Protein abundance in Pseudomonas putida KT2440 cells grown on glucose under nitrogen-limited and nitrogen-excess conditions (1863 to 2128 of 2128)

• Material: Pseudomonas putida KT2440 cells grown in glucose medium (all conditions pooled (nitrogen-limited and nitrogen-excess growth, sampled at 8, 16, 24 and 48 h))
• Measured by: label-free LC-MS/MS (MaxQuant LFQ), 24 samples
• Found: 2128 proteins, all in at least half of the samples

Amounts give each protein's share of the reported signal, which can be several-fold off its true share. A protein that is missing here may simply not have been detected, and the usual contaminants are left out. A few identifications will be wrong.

rank,gene,protein name,amount (ppm)
1863,PP_0564,DUF2333 family protein,16
1864,PP_2213,Putative acyl-CoA synthetase,16
1865,dgt,Deoxyguanosinetriphosphate triphosphohydrolase-like protein,16
1866,PP_1716,"Transcriptional regulator, Cro/CI family",16
1867,PP_2907,DNA-binding response regulator,16
1868,PP_4133,Transcriptional regulator-related protein,16
1869,PP_0221,Methionine ABC transporter periplasmic-binding lipoprotein (MetQ-like protein),16
1870,PP_5400,IrrE N-terminal-like domain-containing protein,16
1871,cheR3,Putative methyltransferase Cher3,16
1872,rsmE,Ribosomal RNA small subunit methyltransferase E,16
1873,PP_2027,DUF7939 domain-containing protein,16
1874,PP_0094,5-nucleotidase,16
1875,PP_2386,Sel1 repeat family protein,16
1876,xseA,Exodeoxyribonuclease 7 large subunit,16
1877,PP_0615,"Branched-chain amino acid ABC transporter, ATP-binding protein",16
1878,PP_4914,Putative phytase-like protein,15
1879,PP_2086,CrfX protein,15
1880,PP_2533,D-isomer specific 2-hydroxyacid dehydrogenase family protein,15
1881,dppF,"Dipeptide ABC transporter, binding subunit",15
1882,spuH,Spermidine/putrescine ABC transporter-permease subunit,15
1883,PP_3806,"Hydrolase, isochorismatase family",15
1884,PP_0978,DNA polymerase III subunit chi,15
1885,PP_3852,Sialidase domain-containing protein,15
1886,PP_4424,Uncharacterized HTH-type transcriptional regulator y4tD,15
1887,bioC,Malonyl-[acyl-carrier protein] O-methyltransferase,15
1888,PP_1135,Uncharacterized protein,15
1889,folM,Dihydrofolate reductase / dihydromonapterin reductase,15
1890,phoP,Two component system DNA-binding transcriptional dual regulator,15
1891,PP_4331,Chemotaxis protein,15
1892,flgE,Flagellar hook protein FlgE,15
1893,PP_3772,Repressor protein-related protein,15
1894,PP_2325,2-dehydropantoate 2-reductase,15
1895,PP_3738,Putative Transcriptional regulator VanR,15
1896,PP_2005,CN hydrolase domain-containing protein,15
1897,PP_3592,"Transcriptional regulator, RpiR family",15
1898,recQ,ATP-dependent DNA 3 to 5 helicase,15
1899,PP_0779,Methyl-accepting chemotaxis transducer/sensory box protein,15
1900,lolC,LolC,15
1901,msrC,Free methionine-(R)-sulfoxide reductase,14
1902,PP_3612,Putative TonB-dependent receptor,14
1903,gqr,Glutathionyl-hydroquinone reductase,14
1904,PP_4748,"Amino acid ABC transporter, periplasmic amino acid-binding protein",14
1905,PP_2675,Cytochrome c-type protein,14
1906,PP_1976,HlyD family secretion protein,14
1907,PP_2016,DUF2797 domain-containing protein,14
1908,PP_4151,Excisionase domain protein,14
1909,PP_3088,ImpA N-terminal domain-containing protein,14
1910,PP_3995,Sulfurtransferase complex subunit TusB,14
1911,rseP,Zinc metalloprotease,14
1912,PP_3757,Chemotaxis protein CheY,14
1913,PP_4851,"Phosphate starvation-inducible protein, PSIF",14
1914,PP_2254,"Transcriptional regulator, GntR family",14
1915,PP_2296,MarR family transcriptional regulator,14
1916,PP_4940,Putative glycosyltransferase,14
1917,PP_4091,Transposase,14
1918,gdhA,Glutamate dehydrogenase,14
1919,PP_0346,Putative Heptose kinase WapQ,13
1920,phhA,Phenylalanine-4-hydroxylase,13
1921,PP_1892,Dehydrogenase,13
1922,dadX,"Alanine racemase, catabolic",13
1923,phoR,Two-component system sensory histidine kinase,13
1924,PP_2568,Ring-cleaving dioxygenase,13
1925,pabC,4-amino-4-deoxychorismate lyase,13
1926,PP_0170,"ABC transporter, periplasmic binding protein",13
1927,PP_3835,Sensory box histidine kinase,13
1928,PP_2201,"Hydrolase, alpha/beta fold family",13
1929,holC,DNA polymerase III subunit chi,13
1930,flgG,Flagellar basal-body rod protein FlgG,13
1931,srkA,Stress response kinase A,13
1932,PP_4971,Membrane-bound lytic murein transglycosylase A,13
1933,PP_3359,Putative Hydroxycinnamic acid degradation regulator,13
1934,phoQ,Sensor protein,13
1935,thiL,Thiamine-monophosphate kinase,13
1936,PP_2146,Helicase SNF2/RAD54 family,13
1937,PP_2552,DOPA decarboxylase,13
1938,curA,NADPH-dependent curcumin/dihydrocurcumin reductase,13
1939,PP_3807,Thioesterase,13
1940,PP_3484,Response regulator receiver protein,13
1941,trhO,tRNA uridine(34) hydroxylase,13
1942,wbpZ,Glycosyl transferase,13
1943,PP_0716,HlyD family secretion protein,13
1944,tctD,Transcriptional regulatory protein tctD,13
1945,PP_0596,Omega-amino acid--pyruvate aminotransferase,13
1946,PP_2563,Putative Antibiotic biosynthesis protein,13
1947,rnpA,Ribonuclease P protein component,13
1948,PP_1144,Diguanylate phosphodiesterase,13
1949,PP_1881,Uncharacterized protein,12
1950,PP_1885,Uncharacterized protein,12
1951,PP_2437,Putative Acyl-CoA dehydrogenase,12
1952,PP_2257,Putative aerotaxis receptor,12
1953,PP_4148,Putative inner membrane ABC transporter permease protein,12
1954,PP_1959,Uncharacterized protein,12
1955,uvrC,UvrABC system protein C,12
1956,PP_0249,Retropepsin-like aspartic endopeptidase domain-containing protein,12
1957,PP_3802,"Putative Cation ABC transporter, ATP-binding protein",12
1958,atnUDX,NUDIX hydrolase,12
1959,PP_3404,AB hydrolase-1 domain-containing protein,12
1960,PP_1775,Metallo-beta-lactamase family protein,12
1961,PP_0129,GGDEF domain protein,12
1962,PP_4732,Coenzyme Q-binding protein COQ10 START domain-containing protein,12
1963,cmoM,tRNA 5-carboxymethoxyuridine methyltransferase,12
1964,pydA,NADP-dependent dihydropyrimidine dehydrogenase subunit PreA,12
1965,PP_0805,Outer membrane efflux protein,12
1966,pabB,Aminodeoxychorismate synthase / para-aminobenzoate synthase multi-enzyme complex,12
1967,PP_2223,Uncharacterized protein,12
1968,PP_2181,"Transcriptional regulator, Cro/CI family",12
1969,PP_3651,Sensor histidine kinase/response regulator,11
1970,PP_5337,LysR family transcriptional regulator,11
1971,PP_1908,Putative Peptidase,11
1972,yjiR,Putative regulator,11
1973,PP_3288,Universal stress protein family,11
1974,PP_0628,DUF1780 domain-containing protein,11
1975,argC1,N-acetyl-gamma-glutamyl-phosphate reductase 1,11
1976,PP_4497,Segregation and condensation protein B,11
1977,hda,Regulator of DnaA that prevents premature reinitiation of DNA replication,11
1978,mraZ,Transcriptional regulator MraZ,11
1979,PP_4523,Putative Agmatinase,11
1980,aprDA,Alkaline protease secretion transporter ATP-binding protein,11
1981,PP_2258,Sensory box protein,11
1982,recC,RecBCD enzyme subunit RecC,11
1983,PP_3954,C4-dicarboxylate ABC transporter,11
1984,waaG,Lipopolysaccharide glucosyltransferase I,11
1985,rlmAA,23S rRNA m1G745 methyltransferase,11
1986,PP_3191,Putative threonine ammonia-lyase / dehydratase,11
1987,PP_0505,DUF3299 domain-containing protein,11
1988,PP_0521,Uncharacterized protein,11
1989,PP_1110,Serine acetyltransferase,11
1990,sixA,Phosphohistidine phosphatase SixA,11
1991,PP_0141,"Putative ABC transporter, ATP-binding protein",10
1992,PP_4923,Outer membrane efflux protein,10
1993,rnhA,Ribonuclease HI,10
1994,PP_3994,Putative tRNA 5-methylaminomethyl-2-thiouridine synthase (TusC-like),10
1995,grxC,Glutaredoxin,10
1996,ribH,"6,7-dimethyl-8-ribityllumazine synthase",10
1997,ttgC,Probable efflux pump outer membrane protein TtgC,10
1998,PP_5105,Sulfur carrier protein ThiS,10
1999,PP_2713,DNA-binding response regulator,10
2000,gstA,Protein GstA,9.9
2001,PP_3419,Sigma-54 dependent transcriptional regulator/response regulator,9.9
2002,PP_5209,Flagellar protein FliL,9.9
2003,thiI,tRNA sulfurtransferase,9.8
2004,PP_4406,Uncharacterized protein,9.8
2005,PP_2275,Uncharacterized protein,9.7
2006,PP_3300,"Transcriptional regulator, tetR family",9.7
2007,yjbB,Na+/Pi-cotransporter,9.7
2008,prpE,Propionyl-CoA synthetase,9.5
2009,PP_4996,Putative pre-16S rRNA nuclease,9.5
2010,nikA,Nickel ABC transporter periplasmic binding protein,9.5
2011,cobI,Precorrin-2 C(20)-methyltransferase,9.5
2012,pilJ,Protein PilJ,9.4
2013,PP_4105,Acyl-coenzyme A thioesterase THEM4,9.4
2014,PP_3312,Putative Heat shock protein,9.4
2015,PP_2088,RNA polymerase sigma factor SigX,9.4
2016,quiP,Acyl-homoserine lactone acylase QuiP,9.3
2017,PP_2197,Lipoprotein,9.2
2018,PP_2882,2-hydroxychromene-2-carboxylate isomerase,9.1
2019,PP_2484,"Transcriptional regulator, ArsR family",9
2020,mscMB,Mechanosensitive channel of miniconductance,9
2021,PP_1722,"ABC transporter, ATP-binding protein",9
2022,ydiU,Protein nucleotidyltransferase YdiU,9
2023,PP_3384,Gluconate 2-dehydrogenase gamma subunit,8.9
2024,maf-1,dTTP/UTP pyrophosphatase,8.9
2025,yqhD,"Alcohol dehydrogenase, NAD(P)-dependent",8.9
2026,hisB,Imidazoleglycerol-phosphate dehydratase,8.7
2027,PP_1183,Putative Siderophore biosynthesis protein,8.7
2028,rlmN,Dual-specificity RNA methyltransferase RlmN,8.7
2029,modA,Molybdate-binding periplasmic protein,8.6
2030,PP_5526,Uncharacterized protein,8.6
2031,recD,RecBCD enzyme subunit RecD,8.6
2032,PP_3926,Short-chain dehydrogenase,8.5
2033,PP_4582,Uncharacterized protein,8.3
2034,PP_2962,"Alcohol dehydrogenase, zinc-containing",8.2
2035,panB,3-methyl-2-oxobutanoate hydroxymethyltransferase,8.2
2036,PP_5012,Ubiquinone biosynthesis accessory factor UbiJ,8.1
2037,fliI,Flagellum-specific ATP synthase,8.1
2038,ldcC,Lysine decarboxylase,8.1
2039,PP_1884,Uncharacterized protein,8
2040,PP_2572,Uncharacterized protein,8
2041,PP_0576,Putative Lipoprotein,7.9
2042,yefM,Antitoxin,7.9
2043,PP_2507,"Oxidoreductase, short-chain dehydrogenase/reductase family",7.9
2044,PP_3125,Putative transcriptional regulator (Cro/CI family),7.8
2045,PP_2003,Lipoprotein,7.8
2046,PP_4146,"Peptide ABC transporter, periplamic peptide-binding protein",7.7
2047,gltR-I,DNA-binding response regulator,7.7
2048,PP_1119,UPF0225 protein PP_1119,7.7
2049,lpxK,Tetraacyldisaccharide 4'-kinase,7.6
2050,ccoO-I,"Cytochrome c oxidase subunit, cbb3-type",7.6
2051,lpxB,Lipid-A-disaccharide synthase,7.6
2052,PP_3234,"Heat shock protein, HSP20 family",7.4
2053,PP_2601,"Transcriptional regulator, IclR family",7.4
2054,nadA,Quinolinate synthase A,7.4
2055,PP_3506,"Magnesium chelatase, subunit ChII",7.2
2056,PP_1927,Putative Arsenical resistance protein ArsH,7.2
2057,gmhA,Phosphoheptose isomerase,7.1
2058,waaF,ADP-heptose:LPS heptosyltransferase II,7.1
2059,PP_4063,Putative Long-chain-fatty-acid-CoA ligase,7
2060,PP_0620,GntR family transcriptional regulator,6.9
2061,PP_0700,Putative Transmembrane sensor,6.9
2062,rph,Ribonuclease PH,6.8
2063,PP_4610,Peptidase,6.8
2064,PP_3597,"Amino-acid ABC transporter, ATP-binding protein",6.7
2065,PP_1350,Sensory box histidine kinase/response regulator,6.6
2066,yrfG,Purine nucleotidase,6.6
2067,hutG,N-formylglutamate deformylase,6.5
2068,PP_1980,Acyl-CoA thioesterase,6.4
2069,plsB,Glycerol-3-phosphate acyltransferase,6.4
2070,PP_4765,NAD(FAD)-utilizing dehydrogenase,6.4
2071,PP_5455,Peptidase M15A C-terminal domain-containing protein,6.3
2072,PP_5249,"Transcriptional regulator, LysR family",6.3
2073,mrcB,Penicillin-binding protein 1B,6.3
2074,PP_4601,"Transcriptional regulator, LysR family",6.3
2075,tusA-I,Sulfurtransferase,6.3
2076,PP_5322,Putative metal ion transporter,5.8
2077,PP_3534,"Transcriptional regulator, LysR family",5.8
2078,PP_3669,"Transcriptional regulator, LysR family",5.8
2079,mazG,Modified nucleoside triphosphate pyrophosphohydrolase,5.7
2080,msrB,Peptide methionine sulfoxide reductase MsrB,5.7
2081,PP_1824,Smr domain protein,5.5
2082,mexT,Transcriptional regulator MexT,5.5
2083,sctC,Sulfur compound ABC transporter-ATP-binding subunit,5.4
2084,ftsL,Cell division protein FtsL,5.4
2085,qor-II,Quinone oxidoreductase,5.4
2086,PP_2013,Calcineurin-like phosphoesterase domain-containing protein,5.4
2087,hemA,Glutamyl-tRNA reductase,5.3
2088,PP_4398,Major facilitator family transporter,5.3
2089,PP_3582,"RND efflux transporter, outer membrane protein",5.3
2090,PP_3090,OmpA domain protein,5.2
2091,ydcT,"Predicted polyamine ABC transporter, ATP-binding protein",5.2
2092,PP_4799,Putative Muramoyltetrapeptide carboxypeptidase,5.2
2093,PP_3622,"Putative Isoquinoline 1-oxidoreductase, beta subunit",5.1
2094,PP_2895,DUF2589 domain-containing protein,4.9
2095,PP_0254,Thioesterase,4.9
2096,PP_3067,PIN like domain-containing protein,4.9
2097,PP_1843,Mg2+/Co2+ transporter,4.8
2098,PP_0416,Phosphoglycolate phosphatase,4.7
2099,betI,HTH-type transcriptional regulator BetI,4.7
2100,pncB,Nicotinate phosphoribosyltransferase,4.6
2101,PP_0085,DUF883 domain-containing protein,4.6
2102,PP_4432,Putative Xaa-Pro aminopeptidase,4.6
2103,lpd,Dihydrolipoyl dehydrogenase,4.5
2104,PP_3418,Lipoprotein,4.5
2105,oprG,Outer membrane protein OprG,4.5
2106,PP_5378,Putative metal-binding protein,4.4
2107,PP_3535,Putative gamma-glutamyltransferase,4.3
2108,yhdX,Putative amino acid ABC transporter-permease subunit,4.3
2109,PP_5714,Uncharacterized protein,4.2
2110,PP_4208,"RNA polymerase sigma-70 factor, ECF subfamily",4
2111,PP_2875,Uncharacterized protein,4
2112,PP_1793,"Glycosyl transferase, group 2 family protein",4
2113,mexB,Efflux pump membrane transporter,3.9
2114,holA,"DNA polymerase III, delta subunit",3.8
2115,PP_0673,Uncharacterized protein,3.7
2116,htrB,Lipid A biosynthesis lauroyltransferase,3.7
2117,PP_1855,Uncharacterized protein,3.4
2118,PP_5006,"Transcriptional regulator, TetR family",3.3
2119,cheB3,Protein-glutamate methylesterase/protein-glutamine glutaminase of group 3 operon,3.2
2120,PP_1033,Sulfatase domain protein,3.1
2121,nadD,Probable nicotinate-nucleotide adenylyltransferase,3
2122,PP_2865,"Transcriptional regulator, LysR family",2.9
2123,PP_0201,YbaK/aminoacyl-tRNA synthetase-associated domain-containing protein,2.8
2124,guaD,Guanine deaminase,2.7
2125,PP_0317,Methyl-accepting chemotaxis transducer,2
2126,PP_0683,Cation transporter,1.8
2127,PP_4435,RidA family protein,1.7
2128,PP_4529,3-oxoacyl-ACP synthase,0.92